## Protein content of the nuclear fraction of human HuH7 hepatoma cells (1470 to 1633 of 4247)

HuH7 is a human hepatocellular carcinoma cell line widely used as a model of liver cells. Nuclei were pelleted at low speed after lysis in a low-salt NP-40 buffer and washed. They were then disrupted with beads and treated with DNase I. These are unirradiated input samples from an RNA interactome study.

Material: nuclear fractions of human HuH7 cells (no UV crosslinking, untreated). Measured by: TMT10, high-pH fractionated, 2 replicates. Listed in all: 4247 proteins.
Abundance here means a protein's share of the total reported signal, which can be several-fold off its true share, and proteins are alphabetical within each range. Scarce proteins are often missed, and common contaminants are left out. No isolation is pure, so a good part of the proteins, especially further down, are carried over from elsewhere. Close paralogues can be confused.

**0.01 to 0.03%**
Gene name	Description	Annotated in
ACTR6	Actin-related protein 6	
AGRN	Agrin	secreted and extracellular space
AHCY	Adenosylhomocysteinase	cytoplasm and melanosome
AKAP17A	A-kinase anchor protein 17A	nucleus
AKAP9	A-kinase anchor protein 9	
ALG6	Dolichyl pyrophosphate Man9GlcNAc2 alpha-1,3-glucosyltransferase	
ANAPC5	Anaphase-promoting complex subunit 5	
ANKRD12	Ankyrin repeat domain-containing protein 12	nucleus
APC	Adenomatous polyposis coli protein	cell junction and adherens junction
ARPC4	Actin-related protein 2/3 complex subunit 4	
ATAD3B	ATPase family AAA domain-containing protein 3B	mitochondrion
ATP6V1B2	V-type proton ATPase subunit B, brain isoform	apical cell membrane and melanosome
AURKA	Aurora kinase A	cytoplasm and cytoskeleton
BAIAP2	BAR/IMD domain-containing adapter protein 2	cytoplasm and membrane
BANP	Protein BANP	nucleus and cytoplasm
BARD1	BRCA1-associated RING domain protein 1	nucleus
BSG	Basigin	melanosome and cell membrane
BZW1	eIF5-mimic protein 2	
BZW2	Basic leucine zipper and W2 domain-containing protein 2	
C1QBP	Complement component 1 Q subcomponent-binding protein, mitochondrial	mitochondrion and nucleus
C3orf38	Uncharacterized protein C3orf38	
CACTIN	Splicing factor Cactin	nucleus and cytoplasm
CD2BP2	CD2 antigen cytoplasmic tail-binding protein 2	cytoplasm and nucleus
CDK11B	Cyclin-dependent kinase 11B	
CFAP20	Cilia- and flagella-associated protein 20	nucleus and cytoplasm
CHD3	Chromodomain-helicase-DNA-binding protein 3	nucleus and pml body
CHID1	Chitinase domain-containing protein 1	secreted and lysosome
CIR1	Corepressor interacting with RBPJ 1	nucleus and cytoplasm
CKAP2L	Cytoskeleton-associated protein 2-like	cytoplasm and cytoskeleton
CLK1	Dual-specificity protein kinase CLK1	
CLSPN	Claspin	
COBLL1	Cordon-bleu protein-like 1	
CRAT	Carnitine O-acetyltransferase	endoplasmic reticulum and peroxisome
CSNK1A1	Casein kinase I isoform alpha	cytoplasm and cytoskeleton
CSRP2	Cysteine and glycine-rich protein 2	
CUL5	Cullin-5	nucleus
DAG1	Dystroglycan 1	secreted and extracellular space
DCAF1	DDB1- and CUL4-associated factor 1	cytoplasm and nucleus
DGCR8	Microprocessor complex subunit DGCR8	nucleus and nucleolus
DLAT	Dihydrolipoyllysine-residue acetyltransferase component of pyruvate dehydrogenase complex, mitochondrial	mitochondrion
DNAJA2	DnaJ homolog subfamily A member 2	membrane
DNAJC2	DnaJ homolog subfamily C member 2	nucleus and cytoplasm
DNMT3B	DNA (cytosine-5)-methyltransferase 3B	nucleus
DPF2	Zinc finger protein ubi-d4	nucleus and cytoplasm
DYNC1I2	Cytoplasmic dynein 1 intermediate chain 2	cytoplasm and cytoskeleton
E9PSI1	Transmembrane 9 superfamily member	
EEF1D	Elongation factor 1-delta	nucleus
EEFSEC	Selenocysteine-specific elongation factor	cytoplasm and nucleus
EIF2S2	Eukaryotic translation initiation factor 2 subunit 2	cytoplasm and cytosol
EIF5A	Eukaryotic translation initiation factor 5A	
ELF1	ETS-related transcription factor Elf-1	
EML4	Echinoderm microtubule-associated protein-like 4	cytoplasm and cytoskeleton
ENO1	Alpha-enolase	cytoplasm and cell membrane
EPC2	Enhancer of polycomb homolog 2	nucleus
ESRP2	Epithelial splicing regulatory protein 2	nucleus
ESYT2	Extended synaptotagmin-2	
EXOC5	Exocyst complex component 5	
FAF2	FAS-associated factor 2	cytoplasm and lipid droplet
FAM120A	Constitutive coactivator of PPAR-gamma-like protein 1	cytoplasm and cell membrane
FAM175A	BRCA1-A complex subunit Abraxas	
FAM50A	Protein FAM50A	nucleus
FARSA	Phenylalanine--tRNA ligase alpha subunit	
FNDC3A	Fibronectin type-III domain-containing protein 3A	Golgi
FOXK1	Forkhead box protein K1	nucleus and cytoplasm
FRG1	Protein FRG1	nucleus and cajal body
GALNT1	Polypeptide N-acetylgalactosaminyltransferase 1	Golgi and secreted
GRSF1	G-rich sequence factor 1	
H2AX	Histone H2AX	nucleus and chromosome
HARS1	Histidine--tRNA ligase, cytoplasmic	cytoplasm
HMGB3	High mobility group protein B3	nucleus and chromosome
HSD17B11	Estradiol 17-beta-dehydrogenase 11	
IARS	Isoleucine--tRNA ligase, cytoplasmic	
ICE1	Little elongation complex subunit 1	nucleus and cajal body
ILK	Integrin-linked protein kinase	
INTS5	Integrator complex subunit 5	nucleus and cytoplasm
KAT2A	Histone acetyltransferase KAT2A	nucleus and chromosome
KDM4B	Lysine-specific demethylase 4B	
KDM5C	Lysine-specific demethylase 5C	nucleus
LAMA5	Laminin subunit alpha-5	secreted and extracellular space
LRPAP1	Alpha-2-macroglobulin receptor-associated protein	rough endoplasmic reticulum lumen and endoplasmic reticulum
LZTS2	Leucine zipper putative tumor suppressor 2	cytoplasm and cytoskeleton
MBD1	Methyl-CpG-binding domain protein 1	nucleus and chromosome
MBD3	Methyl-CpG-binding domain protein 3	nucleus and chromosome
MCRS1	Microspherule protein 1	nucleus and nucleolus
MED13	Mediator of RNA polymerase II transcription subunit 13	nucleus
MED13L	Mediator of RNA polymerase II transcription subunit 13-like	nucleus
MED25	Mediator of RNA polymerase II transcription subunit 25	
MPHOSPH6	M-phase phosphoprotein 6	
MRPS9	28S ribosomal protein S9, mitochondrial	
MUM1	PWWP domain-containing protein MUM1	
MYBL2	Myb-related protein B	nucleus
MYNN	Myoneurin	nucleus
NCBP2	Nuclear cap-binding protein subunit 2	nucleus and cytoplasm
NFIC	Nuclear factor 1 C-type	nucleus
NHERF2	Na(+)/H(+) exchange regulatory cofactor NHE-RF2	endomembrane system and nucleus
NOL12	Nucleolar protein 12	nucleus and nucleolus
NR2C1	Nuclear receptor subfamily 2 group C member 1	nucleus and pml body
NR2C2	Nuclear receptor subfamily 2 group C member 2	nucleus
NSUN2	tRNA (cytosine(34)-C(5))-methyltransferase	
NXT2	NTF2-related export protein 2	nucleus and cytoplasm
OSBPL8	Oxysterol-binding protein-related protein 8	endoplasmic reticulum and nucleus
PAICS	Multifunctional protein ADE2	
PAPOLG	Poly(A) polymerase gamma	nucleus
PCBP1	Poly(rC)-binding protein 1	nucleus and cytoplasm
PDIA3	Protein disulfide-isomerase A3	
PDIA4	Protein disulfide-isomerase A4	endoplasmic reticulum and melanosome
PHC3	Polyhomeotic-like protein 3	nucleus
PITRM1	Presequence protease, mitochondrial	mitochondrion
PMS1	PMS1 protein homolog 1	nucleus
POLR2H	DNA-directed RNA polymerases I, II, and III subunit RPABC3	
POLR3B	DNA-directed RNA polymerase III subunit RPC2	nucleus and cytoplasm
POLR3C	DNA-directed RNA polymerase III subunit RPC3	nucleus
PPIL4	Peptidyl-prolyl cis-trans isomerase-like 4	nucleus
PPP2R5D	Serine/threonine-protein phosphatase 2A 56 kDa regulatory subunit delta isoform	
PRDM15	PR domain zinc finger protein 15	
PRIM2	DNA primase large subunit	
PSMD3	26S proteasome non-ATPase regulatory subunit 3	
PUM1	Pumilio homolog 1	cytoplasm and p-body
PYCR1	Pyrroline-5-carboxylate reductase 1, mitochondrial	mitochondrion
QARS1	Glutamine--tRNA ligase	cytoplasm and cytosol
RALGAPB	Ral GTPase-activating protein subunit beta	
RBM33	RNA-binding protein 33	
RBMXL1	RNA binding motif protein, X-linked-like-1	nucleus
RHBDD2	Rhomboid domain-containing protein 2	Golgi
RLF	Zinc finger protein Rlf	nucleus
RNF2	E3 ubiquitin-protein ligase RING2	nucleus and cytoplasm
RPRD1B	Regulation of nuclear pre-mRNA domain-containing protein 1B	nucleus
RPS6KA3	Ribosomal protein S6 kinase alpha-3	nucleus and cytoplasm
RRP36	Ribosomal RNA processing protein 36 homolog	nucleus and nucleolus
SDC1	Syndecan-1	membrane and secreted
SEC13	Protein SEC13 homolog	cytoplasmic vesicle and copii-coated vesicle membrane
SEPT10	Septin 10, isoform CRA_c	
SH3PXD2B	SH3 and PX domain-containing protein 2B	cytoplasm and cell projection
SKIC8	Superkiller complex protein 8	nucleus and cytoplasm
SNRNP27	U4/U6.U5 small nuclear ribonucleoprotein 27 kDa protein	nucleus
SNRPD1	Small nuclear ribonucleoprotein Sm D1	cytoplasm and cytosol
SRSF2	Serine/arginine-rich-splicing factor 2	
STIP1	Stress-induced-phosphoprotein 1	cytoplasm and nucleus
SUPV3L1	ATP-dependent RNA helicase SUPV3L1, mitochondrial	nucleus and mitochondrion
SYNE1	Nesprin-1	
TBL1XR1	F-box-like/WD repeat-containing protein TBL1XR1	nucleus
TCEA3	Transcription elongation factor A protein 3	nucleus
TES	Testin	cytoplasm and cell junction
TFCP2	Alpha-globin transcription factor CP2	nucleus
TOE1	Target of EGR1 protein 1	nucleus and nucleolus
TPM2	Tropomyosin beta chain	cytoplasm and cytoskeleton
TPM4	Tropomyosin alpha-4 chain	cytoplasm and cytoskeleton
TRIM33	E3 ubiquitin-protein ligase TRIM33	
TRIM41	E3 ubiquitin-protein ligase TRIM41	cytoplasm and nucleus
TRIM71	E3 ubiquitin-protein ligase TRIM71	cytoplasm and p-body
TXLNG	Gamma-taxilin	nucleus and cytoplasm
UCHL5	Ubiquitin carboxyl-terminal hydrolase	
UNC45A	Protein unc-45 homolog A	cytoplasm and perinuclear region
USP22	Ubiquitin carboxyl-terminal hydrolase 22	nucleus and cytoplasm
VPS72	Vacuolar protein sorting-associated protein 72 homolog	nucleus
VWA8	von Willebrand factor A domain-containing protein 8	mitochondrion and peroxisome
XPO5	Exportin-5	nucleus and cytoplasm
YARS1	Tyrosine--tRNA ligase, cytoplasmic	cytoplasm and nucleus
YME1L1	ATP-dependent zinc metalloprotease YME1L1	mitochondrion
YTHDC2	3'-5' RNA helicase YTHDC2	cytoplasm and perinuclear region
ZKSCAN1	Zinc finger protein with KRAB and SCAN domains 1	nucleus
ZNF143	Zinc finger protein 143	
ZNF593	Zinc finger protein 593	nucleus and nucleolus
ZNF598	E3 ubiquitin-protein ligase ZNF598	cytoplasm and cytosol